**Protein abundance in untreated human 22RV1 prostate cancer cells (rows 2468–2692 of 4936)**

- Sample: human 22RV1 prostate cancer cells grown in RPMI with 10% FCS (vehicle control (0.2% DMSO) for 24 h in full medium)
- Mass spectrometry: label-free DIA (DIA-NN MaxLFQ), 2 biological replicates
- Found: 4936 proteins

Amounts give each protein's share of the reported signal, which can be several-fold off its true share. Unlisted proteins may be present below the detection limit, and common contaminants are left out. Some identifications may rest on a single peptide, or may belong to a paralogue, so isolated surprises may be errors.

| Rank | Gene | Accession | Protein name | Abundance (ppm) | Found in |
| --- | --- | --- | --- | --- | --- |
| 2468 | CCDC97 | Q96F63 | Coiled-coil domain-containing protein 97 | 36 | 2/2 |
| 2469 | LDHAL6A | Q6ZMR3 | L-lactate dehydrogenase A-like 6A | 36 | 1/2 |
| 2470 | COMMD9 | Q9P000 | COMM domain-containing protein 9 | 36 | 2/2 |
| 2471 | ST14 | Q9Y5Y6 | Suppressor of tumorigenicity 14 protein | 36 | 2/2 |
| 2472 | UBAP1 | Q9NZ09 | Ubiquitin-associated protein 1 | 36 | 2/2 |
| 2473 | SNUPN | O95149 | Snurportin-1 | 36 | 2/2 |
| 2474 | PKMYT1 | Q99640 | Membrane-associated tyrosine- and threonine-specific cdc2-inhibitory kinase | 36 | 2/2 |
| 2475 | UBE2A | P49459 | Ubiquitin-conjugating enzyme E2 A | 36 | 2/2 |
| 2476 | SPTAN1 | Q13813 | Spectrin alpha chain, non-erythrocytic 1 | 36 | 2/2 |
| 2477 | MVK | Q03426 | Mevalonate kinase | 36 | 2/2 |
| 2478 | TSC22D1 | Q15714 | TSC22 domain family protein 1 | 36 | 2/2 |
| 2479 | ASRGL1 | Q7L266 | Isoaspartyl peptidase/L-asparaginase | 36 | 2/2 |
| 2480 | KPNA1 | P52294 | Importin subunit alpha-5 | 36 | 1/2 |
| 2481 | CDCA8 | Q53HL2 | Borealin | 36 | 2/2 |
| 2482 | PAPSS1 | O43252 | Bifunctional 3'-phosphoadenosine 5'-phosphosulfate synthase 1 | 36 | 2/2 |
| 2483 | SEC11C | Q9BY50 | Signal peptidase complex catalytic subunit SEC11C | 36 | 2/2 |
| 2484 | CARMIL1 | Q5VZK9 | F-actin-uncapping protein LRRC16A | 36 | 2/2 |
| 2485 | ALG5 | Q9Y673 | Dolichyl-phosphate beta-glucosyltransferase | 36 | 2/2 |
| 2486 | EPHX2 | P34913 | Bifunctional epoxide hydrolase 2 | 36 | 2/2 |
| 2487 | PCGF2 | P35227 | Polycomb group RING finger protein 2 | 36 | 2/2 |
| 2488 | DYNLT1 | P63172 | Dynein light chain Tctex-type 1 | 36 | 2/2 |
| 2489 | AKAP8 | O43823 | A-kinase anchor protein 8 | 36 | 2/2 |
| 2490 | STK39 | Q9UEW8 | STE20/SPS1-related proline-alanine-rich protein kinase | 36 | 2/2 |
| 2491 | CCDC50 | Q8IVM0 | Coiled-coil domain-containing protein 50 | 36 | 2/2 |
| 2492 | ARHGAP35 | Q9NRY4 | Rho GTPase-activating protein 35 | 36 | 2/2 |
| 2493 | STRBP | Q96SI9 | Spermatid perinuclear RNA-binding protein | 36 | 2/2 |
| 2494 | NT5C | Q8TCD5 | 5'(3')-deoxyribonucleotidase, cytosolic type | 36 | 2/2 |
| 2495 | DDX24 | Q9GZR7 | ATP-dependent RNA helicase DDX24 | 36 | 2/2 |
| 2496 | PABPC3 | Q9H361 | Polyadenylate-binding protein 3 | 36 | 2/2 |
| 2497 | NEK7 | Q8TDX7 | Serine/threonine-protein kinase Nek7 | 35 | 2/2 |
| 2498 | RPS6KA1 | Q15418 | Ribosomal protein S6 kinase alpha-1 | 35 | 2/2 |
| 2499 | EPPK1 | P58107 | Epiplakin | 35 | 2/2 |
| 2500 | TBCEL | Q5QJ74 | Tubulin-specific chaperone cofactor E-like protein | 35 | 2/2 |
| 2501 | ECE1 | P42892 | Endothelin-converting enzyme 1 | 35 | 2/2 |
| 2502 | CRADD | P78560 | Death domain-containing protein CRADD | 35 | 2/2 |
| 2503 | IGLL5 | B9A064 | Immunoglobulin lambda-like polypeptide 5 | 35 | 2/2 |
| 2504 | WFDC12 | Q8WWY7 | WAP four-disulfide core domain protein 12 | 35 | 2/2 |
| 2505 | RAB2A | P61019 | Ras-related protein Rab-2A | 35 | 2/2 |
| 2506 | COG2 | Q14746 | Conserved oligomeric Golgi complex subunit 2 | 35 | 2/2 |
| 2507 | LIPA | P38571 | Lysosomal acid lipase/cholesteryl ester hydrolase | 35 | 1/2 |
| 2508 | R3HCC1 | Q9Y3T6 | R3H and coiled-coil domain-containing protein 1 | 35 | 2/2 |
| 2509 | CRTC2 | Q53ET0 | CREB-regulated transcription coactivator 2 | 35 | 2/2 |
| 2510 | USP36 | Q9P275 | Ubiquitin carboxyl-terminal hydrolase 36 | 35 | 2/2 |
| 2511 | PXN | P49023 | Paxillin | 35 | 2/2 |
| 2512 | RABL3 | Q5HYI8 | Rab-like protein 3 | 35 | 2/2 |
| 2513 | HDAC1 | Q13547 | Histone deacetylase 1 | 35 | 2/2 |
| 2514 | PFDN4 | Q9NQP4 | Prefoldin subunit 4 | 35 | 2/2 |
| 2515 | PEA15 | Q15121 | Astrocytic phosphoprotein PEA-15 | 35 | 2/2 |
| 2516 | CHMP4C | Q96CF2 | Charged multivesicular body protein 4c | 35 | 2/2 |
| 2517 | NOMO1 | Q15155 | BOS complex subunit NOMO1 | 35 | 2/2 |
| 2518 | FAM114A1 | Q8IWE2 | Protein NOXP20 | 35 | 2/2 |
| 2519 | UPF1 | Q92900 | Regulator of nonsense transcripts 1 | 35 | 2/2 |
| 2520 | SCFD1 | Q8WVM8 | Sec1 family domain-containing protein 1 | 35 | 2/2 |
| 2521 | GLUL | P15104 | Glutamine synthetase | 35 | 2/2 |
| 2522 | TMEM35B | Q8NCS4 | Transmembrane protein 35B | 35 | 2/2 |
| 2523 | SH3GLB2 | Q9NR46 | Endophilin-B2 | 35 | 2/2 |
| 2524 | IK | Q13123 | Protein Red | 35 | 2/2 |
| 2525 | SAMD1 | Q6SPF0 | Sterile alpha motif domain-containing protein 1 | 35 | 2/2 |
| 2526 | STRN3 | Q13033 | Striatin-3 | 35 | 2/2 |
| 2527 | CAMLG | P49069 | Guided entry of tail-anchored proteins factor CAMLG | 35 | 2/2 |
| 2528 | STRN4 | Q9NRL3 | Striatin-4 | 35 | 2/2 |
| 2529 | P3H4 | Q92791 | Endoplasmic reticulum protein SC65 | 35 | 2/2 |
| 2530 | COBLL1 | Q53SF7 | Cordon-bleu protein-like 1 | 35 | 2/2 |
| 2531 | NOP58 | Q9Y2X3 | Nucleolar protein 58 | 35 | 2/2 |
| 2532 | EIF2B2 | P49770 | Translation initiation factor eIF2B subunit beta | 35 | 2/2 |
| 2533 | OXCT1 | P55809 | Succinyl-CoA:3-ketoacid coenzyme A transferase 1, mitochondrial | 35 | 2/2 |
| 2534 | ADAM17 | P78536 | Disintegrin and metalloproteinase domain-containing protein 17 | 34 | 2/2 |
| 2535 | BLOC1S4 | Q9NUP1 | Biogenesis of lysosome-related organelles complex 1 subunit 4 | 34 | 2/2 |
| 2536 | OCIAD2 | Q56VL3 | OCIA domain-containing protein 2 | 34 | 2/2 |
| 2537 | DNAJC7 | Q99615 | DnaJ homolog subfamily C member 7 | 34 | 2/2 |
| 2538 | CRYAB | P02511 | Alpha-crystallin B chain | 34 | 2/2 |
| 2539 | EPS8L1 | Q8TE68 | Epidermal growth factor receptor kinase substrate 8-like protein 1 | 34 | 2/2 |
| 2540 | UQCRB | P14927 | Cytochrome b-c1 complex subunit 7 | 34 | 2/2 |
| 2541 | EXOSC4 | Q9NPD3 | Exosome complex component RRP41 | 34 | 2/2 |
| 2542 | POLR2A | P24928 | DNA-directed RNA polymerase II subunit RPB1 | 34 | 2/2 |
| 2543 | MB21D2 | Q8IYB1 | Nucleotidyltransferase MB21D2 | 34 | 1/2 |
| 2544 | SLC1A5 | Q15758 | Neutral amino acid transporter B(0) | 34 | 2/2 |
| 2545 | HEMK2 | Q9Y5N5 | Methyltransferase HEMK2 | 34 | 2/2 |
| 2546 | PARVB | Q9HBI1 | Beta-parvin | 34 | 1/2 |
| 2547 | SNX27 | Q96L92 | Sorting nexin-27 | 34 | 2/2 |
| 2548 | NOSIP | Q9Y314 | Nitric oxide synthase-interacting protein | 34 | 2/2 |
| 2549 | RCL1 | Q9Y2P8 | RNA 3'-terminal phosphate cyclase-like protein | 34 | 2/2 |
| 2550 | GLG1 | Q92896 | Golgi apparatus protein 1 | 34 | 2/2 |
| 2551 | RHEB | Q15382 | GTP-binding protein Rheb | 34 | 2/2 |
| 2552 | RABEPK | Q7Z6M1 | Rab9 effector protein with kelch motifs | 34 | 2/2 |
| 2553 | EDC4 | Q6P2E9 | Enhancer of mRNA-decapping protein 4 | 34 | 2/2 |
| 2554 | WTAP | Q15007 | Pre-mRNA-splicing regulator WTAP | 34 | 2/2 |
| 2555 | SCRN1 | Q12765 | Secernin-1 | 34 | 2/2 |
| 2556 | ARID2 | Q68CP9 | AT-rich interactive domain-containing protein 2 | 34 | 2/2 |
| 2557 | STAU2 | Q9NUL3 | Double-stranded RNA-binding protein Staufen homolog 2 | 34 | 2/2 |
| 2558 | DDI2 | Q5TDH0 | Protein DDI1 homolog 2 | 34 | 2/2 |
| 2559 | MT-ND1 | P03886 | NADH-ubiquinone oxidoreductase chain 1 | 34 | 2/2 |
| 2560 | PACSIN3 | Q9UKS6 | Protein kinase C and casein kinase substrate in neurons protein 3 | 34 | 2/2 |
| 2561 | PTGR1 | Q14914 | Prostaglandin reductase 1 | 34 | 2/2 |
| 2562 | DNAJB2 | P25686 | DnaJ homolog subfamily B member 2 | 34 | 2/2 |
| 2563 | DAP3 | P51398 | Small ribosomal subunit protein mS29 | 34 | 2/2 |
| 2564 | GCA | P28676 | Grancalcin | 34 | 2/2 |
| 2565 | ACTN2 | P35609 | Alpha-actinin-2 | 34 | 2/2 |
| 2566 | TJP1 | Q07157 | Tight junction protein 1 | 34 | 2/2 |
| 2567 | SAP30BP | Q9UHR5 | SAP30-binding protein | 34 | 2/2 |
| 2568 | PRNP | P04156 | Major prion protein | 34 | 2/2 |
| 2569 | HERC2 | O95714 | E3 ubiquitin-protein ligase HERC2 | 34 | 1/2 |
| 2570 | CCDC6 | Q16204 | Coiled-coil domain-containing protein 6 | 34 | 2/2 |
| 2571 | ASH2L | Q9UBL3 | Set1/Ash2 histone methyltransferase complex subunit ASH2 | 33 | 2/2 |
| 2572 | BCL7C | Q8WUZ0 | B-cell CLL/lymphoma 7 protein family member C | 33 | 1/2 |
| 2573 | SERPINB5 | P36952 | Serpin B5 | 33 | 2/2 |
| 2574 | AP1AR | Q63HQ0 | AP-1 complex-associated regulatory protein | 33 | 2/2 |
| 2575 | NIPSNAP3A | Q9UFN0 | Protein NipSnap homolog 3A | 33 | 2/2 |
| 2576 | MYCBP | Q99417 | c-Myc-binding protein | 33 | 2/2 |
| 2577 | DNAH9 | Q9NYC9 | Dynein axonemal heavy chain 9 | 33 | 1/2 |
| 2578 | FAM20B | O75063 | Glycosaminoglycan xylosylkinase | 33 | 2/2 |
| 2579 | RRBP1 | Q9P2E9 | Ribosome-binding protein 1 | 33 | 2/2 |
| 2580 | PUM3 | Q15397 | Pumilio homolog 3 | 33 | 2/2 |
| 2581 | MRTFB | Q9ULH7 | Myocardin-related transcription factor B | 33 | 2/2 |
| 2582 | TIGAR | Q9NQ88 | Fructose-2,6-bisphosphatase TIGAR | 33 | 2/2 |
| 2583 | NT5DC2 | Q9H857 | 5'-nucleotidase domain-containing protein 2 | 33 | 1/2 |
| 2584 | RPAP3 | Q9H6T3 | RNA polymerase II-associated protein 3 | 33 | 2/2 |
| 2585 | AUP1 | Q9Y679 | Lipid droplet-regulating VLDL assembly factor AUP1 | 33 | 2/2 |
| 2586 | ERCC6L | Q2NKX8 | DNA excision repair protein ERCC-6-like | 33 | 2/2 |
| 2587 | HIF1AN | Q9NWT6 | Hypoxia-inducible factor 1-alpha inhibitor | 33 | 2/2 |
| 2588 | MAP1B | P46821 | Microtubule-associated protein 1B | 33 | 2/2 |
| 2589 | FAM241B | Q96D05 | Protein FAM241B | 33 | 2/2 |
| 2590 | IDH3G | P51553 | Isocitrate dehydrogenase [NAD] subunit gamma, mitochondrial | 33 | 2/2 |
| 2591 | FAM98A | Q8NCA5 | Protein FAM98A | 33 | 2/2 |
| 2592 | ACSL3 | O95573 | Fatty acid CoA ligase Acsl3 | 33 | 2/2 |
| 2593 | EGFR | P00533 | Epidermal growth factor receptor | 33 | 2/2 |
| 2594 | ATP6V1D | Q9Y5K8 | V-type proton ATPase subunit D | 33 | 2/2 |
| 2595 | MRPL3 | P09001 | Large ribosomal subunit protein uL3m | 33 | 2/2 |
| 2596 | HMGCS2 | P54868 | Hydroxymethylglutaryl-CoA synthase, mitochondrial | 33 | 2/2 |
| 2597 | ARHGAP31 | Q2M1Z3 | Rho GTPase-activating protein 31 | 33 | 2/2 |
| 2598 | WDHD1 | O75717 | WD repeat and HMG-box DNA-binding protein 1 | 33 | 2/2 |
| 2599 | WDR11 | Q9BZH6 | WD repeat-containing protein 11 | 33 | 2/2 |
| 2600 | VPS37C | A5D8V6 | Vacuolar protein sorting-associated protein 37C | 33 | 2/2 |
| 2601 | EIF3A | Q14152 | Eukaryotic translation initiation factor 3 subunit A | 33 | 1/2 |
| 2602 | BANP | Q8N9N5 | Protein BANP | 33 | 2/2 |
| 2603 | MAD2L2 | Q9UI95 | Mitotic spindle assembly checkpoint protein MAD2B | 33 | 2/2 |
| 2604 | RTN4 | Q9NQC3 | Reticulon-4 | 33 | 2/2 |
| 2605 | ZNF622 | Q969S3 | Cytoplasmic 60S subunit biogenesis factor ZNF622 | 33 | 2/2 |
| 2606 | NDC80 | O14777 | Kinetochore protein NDC80 homolog | 33 | 2/2 |
| 2607 | SNX12 | Q9UMY4 | Sorting nexin-12 | 33 | 2/2 |
| 2608 | GEMIN5 | Q8TEQ6 | Gem-associated protein 5 | 32 | 2/2 |
| 2609 | TMEM11 | P17152 | Transmembrane protein 11, mitochondrial | 32 | 1/2 |
| 2610 | Q6ZSR9 | Q6ZSR9 | Uncharacterized protein FLJ45252 | 32 | 2/2 |
| 2611 | STIM1 | Q13586 | Stromal interaction molecule 1 | 32 | 2/2 |
| 2612 | SRSF1 | Q07955 | Serine/arginine-rich splicing factor 1 | 32 | 2/2 |
| 2613 | GTPBP4 | Q9BZE4 | GTP-binding protein 4 | 32 | 2/2 |
| 2614 | RAB9A | P51151 | Ras-related protein Rab-9A | 32 | 2/2 |
| 2615 | ARFIP2 | P53365 | Arfaptin-2 | 32 | 2/2 |
| 2616 | RAB5C | P51148 | Ras-related protein Rab-5C | 32 | 2/2 |
| 2617 | MYOD1 | P15172 | Myoblast determination protein 1 | 32 | 2/2 |
| 2618 | RRAS | P10301 | Ras-related protein R-Ras | 32 | 1/2 |
| 2619 | CDYL | Q9Y232 | Chromodomain Y-like protein | 32 | 2/2 |
| 2620 | TRAPPC8 | Q9Y2L5 | Trafficking protein particle complex subunit 8 | 32 | 1/2 |
| 2621 | BPHL | Q86WA6 | Serine hydrolase BPHL | 32 | 2/2 |
| 2622 | CTNNBL1 | Q8WYA6 | Beta-catenin-like protein 1 | 32 | 2/2 |
| 2623 | KAT2A | Q92830 | Histone acetyltransferase KAT2A | 32 | 1/2 |
| 2624 | PYGO2 | Q9BRQ0 | Pygopus homolog 2 | 32 | 2/2 |
| 2625 | ZW10 | O43264 | Centromere/kinetochore protein zw10 homolog | 32 | 2/2 |
| 2626 | DBR1 | Q9UK59 | Lariat debranching enzyme | 32 | 2/2 |
| 2627 | FAM222B | Q8WU58 | Protein FAM222B | 32 | 2/2 |
| 2628 | RB1CC1 | Q8TDY2 | RB1-inducible coiled-coil protein 1 | 32 | 2/2 |
| 2629 | CDK9 | P50750 | Cyclin-dependent kinase 9 | 32 | 2/2 |
| 2630 | NHLRC2 | Q8NBF2 | NHL repeat-containing protein 2 | 32 | 1/2 |
| 2631 | BAG4 | O95429 | BAG family molecular chaperone regulator 4 | 32 | 2/2 |
| 2632 | KTN1 | Q86UP2 | Kinectin | 32 | 2/2 |
| 2633 | CRYZ | Q08257 | Quinone oxidoreductase | 32 | 2/2 |
| 2634 | NTHL1 | P78549 | Endonuclease III-like protein 1 | 32 | 2/2 |
| 2635 | GMEB2 | Q9UKD1 | Glucocorticoid modulatory element-binding protein 2 | 32 | 2/2 |
| 2636 | DBI | P07108 | Acyl-CoA-binding protein | 32 | 2/2 |
| 2637 | HAUS1 | Q96CS2 | HAUS augmin-like complex subunit 1 | 32 | 2/2 |
| 2638 | HLTF | Q14527 | Helicase-like transcription factor | 32 | 1/2 |
| 2639 | TRADD | Q15628 | Tumor necrosis factor receptor type 1-associated DEATH domain protein | 32 | 2/2 |
| 2640 | HGFAC | Q04756 | Hepatocyte growth factor activator serine protease | 32 | 2/2 |
| 2641 | PDCD2L | Q9BRP1 | Programmed cell death protein 2-like | 32 | 2/2 |
| 2642 | SNX9 | Q9Y5X1 | Sorting nexin-9 | 32 | 2/2 |
| 2643 | METTL3 | Q86U44 | N(6)-adenosine-methyltransferase catalytic subunit METTL3 | 32 | 2/2 |
| 2644 | UAP1L1 | Q3KQV9 | UDP-N-acetylhexosamine pyrophosphorylase-like protein 1 | 31 | 2/2 |
| 2645 | NHSL1 | Q5SYE7 | NHS-like protein 1 | 31 | 2/2 |
| 2646 | WDR82 | Q6UXN9 | WD repeat-containing protein 82 | 31 | 2/2 |
| 2647 | THTPA | Q9BU02 | Thiamine-triphosphatase | 31 | 2/2 |
| 2648 | ME2 | P23368 | NAD-dependent malic enzyme, mitochondrial | 31 | 2/2 |
| 2649 | IVL | P07476 | Involucrin | 31 | 2/2 |
| 2650 | LBR | Q14739 | Delta(14)-sterol reductase LBR | 31 | 2/2 |
| 2651 | COL4A1 | P02462 | Collagen alpha-1(IV) chain | 31 | 1/2 |
| 2652 | TRNAU1AP | Q9NX07 | tRNA selenocysteine 1-associated protein 1 | 31 | 2/2 |
| 2653 | SYNRG | Q9UMZ2 | Synergin gamma | 31 | 2/2 |
| 2654 | OSBP | P22059 | Oxysterol-binding protein 1 | 31 | 2/2 |
| 2655 | GINS1 | Q14691 | DNA replication complex GINS protein PSF1 | 31 | 2/2 |
| 2656 | AP2A2 | O94973 | AP-2 complex subunit alpha-2 | 31 | 1/2 |
| 2657 | ACP3 | P15309 | Prostatic acid phosphatase | 31 | 2/2 |
| 2658 | PEX5 | P50542 | Peroxisomal targeting signal 1 receptor | 31 | 2/2 |
| 2659 | GLIPR2 | Q9H4G4 | Golgi-associated plant pathogenesis-related protein 1 | 31 | 2/2 |
| 2660 | UBAC1 | Q9BSL1 | Ubiquitin-associated domain-containing protein 1 | 31 | 2/2 |
| 2661 | AGPS | O00116 | Alkyldihydroxyacetonephosphate synthase, peroxisomal | 31 | 1/2 |
| 2662 | AP1S1 | P61966 | AP-1 complex subunit sigma-1A | 31 | 2/2 |
| 2663 | SH3BGRL3 | Q9H299 | SH3 domain-binding glutamic acid-rich-like protein 3 | 31 | 2/2 |
| 2664 | TMTC3 | Q6ZXV5 | Protein O-mannosyl-transferase TMTC3 | 31 | 1/2 |
| 2665 | BIN3 | Q9NQY0 | Bridging integrator 3 | 31 | 2/2 |
| 2666 | PTP4A1 | Q93096 | Protein tyrosine phosphatase type IVA 1 | 31 | 2/2 |
| 2667 | ILK | Q13418 | Scaffold protein ILK | 31 | 2/2 |
| 2668 | KRTCAP2 | Q8N6L1 | Dolichyl-diphosphooligosaccharide--protein glycosyltransferase subunit KCP2 | 31 | 2/2 |
| 2669 | ZFAND1 | Q8TCF1 | AN1-type zinc finger protein 1 | 31 | 2/2 |
| 2670 | TUSC2 | O75896 | Tumor suppressor candidate 2 | 31 | 2/2 |
| 2671 | XRN1 | Q8IZH2 | 5'-3' exoribonuclease 1 | 31 | 2/2 |
| 2672 | WDR44 | Q5JSH3 | WD repeat-containing protein 44 | 31 | 2/2 |
| 2673 | OTULIN | Q96BN8 | Ubiquitin thioesterase otulin | 31 | 2/2 |
| 2674 | PUDP | Q08623 | Pseudouridine-5'-phosphatase | 31 | 2/2 |
| 2675 | PFKP | Q01813 | ATP-dependent 6-phosphofructokinase, platelet type | 31 | 1/2 |
| 2676 | DPF2 | Q92785 | Zinc finger protein ubi-d4 | 31 | 2/2 |
| 2677 | BCL2L13 | Q9BXK5 | Bcl-2-like protein 13 | 31 | 2/2 |
| 2678 | PSMF1 | Q92530 | Proteasome inhibitor PI31 subunit | 31 | 1/2 |
| 2679 | AIDA | Q96BJ3 | Axin interactor, dorsalization-associated protein | 31 | 2/2 |
| 2680 | PRIM1 | P49642 | DNA primase small subunit | 31 | 2/2 |
| 2681 | JPH1 | Q9HDC5 | Junctophilin-1 | 31 | 2/2 |
| 2682 | MTG1 | Q9BT17 | Mitochondrial ribosome-associated GTPase 1 | 30 | 2/2 |
| 2683 | XPO5 | Q9HAV4 | Exportin-5 | 30 | 2/2 |
| 2684 | PPP1R8 | Q12972 | Nuclear inhibitor of protein phosphatase 1 | 30 | 2/2 |
| 2685 | PEPD | P12955 | Xaa-Pro dipeptidase | 30 | 2/2 |
| 2686 | ELOVL1 | Q9BW60 | Very long chain fatty acid elongase 1 | 30 | 2/2 |
| 2687 | NUBP2 | Q9Y5Y2 | Cytosolic Fe-S cluster assembly factor NUBP2 | 30 | 2/2 |
| 2688 | NNT | Q13423 | NAD(P) transhydrogenase, mitochondrial | 30 | 2/2 |
| 2689 | NPLOC4 | Q8TAT6 | Nuclear protein localization protein 4 homolog | 30 | 2/2 |
| 2690 | GOLGA6L22 | H0YM25 | Golgin subfamily A member 6-like protein 22 | 30 | 2/2 |
| 2691 | CD99L2 | Q8TCZ2 | CD99 antigen-like protein 2 | 30 | 2/2 |
| 2692 | NKRF | O15226 | NF-kappa-B-repressing factor | 30 | 2/2 |